**MCP2 – ABC1 family protein MCP2 in Saccharomyces cerevisiae [Q06567]**

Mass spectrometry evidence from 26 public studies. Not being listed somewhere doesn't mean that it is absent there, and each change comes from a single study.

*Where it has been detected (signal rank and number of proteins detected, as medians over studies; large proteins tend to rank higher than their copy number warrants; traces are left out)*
* cultured cells; rank 2200 of 3900 (18 studies, middle half 1700 to 2500)

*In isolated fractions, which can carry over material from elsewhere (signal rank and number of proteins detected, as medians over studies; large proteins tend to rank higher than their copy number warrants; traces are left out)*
* cultured cells, mitochondria; rank 790 of 3000 (3 studies, 670 to 1100)
* cultured cells, carbonate-washed membranes; rank 830 of 2900 (1 study)
* cultured cells, 3,000 g pellet; rank 970 of 3900 (1 study)

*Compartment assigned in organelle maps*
* mitochondrion; yeast cells

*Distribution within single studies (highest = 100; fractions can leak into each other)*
* fractions of cultured cells: carbonate-washed membranes 100, ER membranes, Rtn1 immunoisolation 70, crude membranes 44, whole 29
* fractions of cultured cells: 3,000 g pellet 100, 1,000 g pellet 82, 12,000 g pellet 29, 6,000 g pellet 19, down to 24,000 g pellet 11

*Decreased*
* nitrogen limitation (C/N 50) vs carbon limitation [Saccharomyces cerevisiae chemostat cultures at dilution rate 0.2 per hour]: 1.3x (n=2)
* desiccated and rehydrated soluble fraction vs total lysate [clarified lysate of Saccharomyces cerevisiae BY4742 cells from log-phase culture]: quantified only in total lysate (n=3)
* prior heat shock vs no heat shock, 1 h glucose starvation [haploid Saccharomyces cerevisiae cells grown in SCD medium]: 1.6x (n=4)
* 37 °C vs 23 °C in wild type [mitochondria isolated from Saccharomyces cerevisiae YPH499 cells]: 1.7x (n=4)

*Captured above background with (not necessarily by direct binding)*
* Pwp2-GFP pull-down vs GFP alone, both with b2-DHFR clogger induced [GFP-Trap pull-downs from baker's yeast cells]: quantified only in Pwp2 clogger (n=4)
* Mic60-PA pull-down vs untagged wild-type control [Protein A affinity purifications from Saccharomyces cerevisiae mitochondria]: 43x (n=4)
* Psd1-His vs untagged wild type [Psd1-His containing complexes from mitochondria of Saccharomyces cerevisiae]: 6.7x (n=4)
* intermembrane space APEX vs no APEX, wild type [streptavidin pull-downs of biotinylated proteins from isolated mitochondria of Saccharomyces cerevisiae]: 5x (n=4)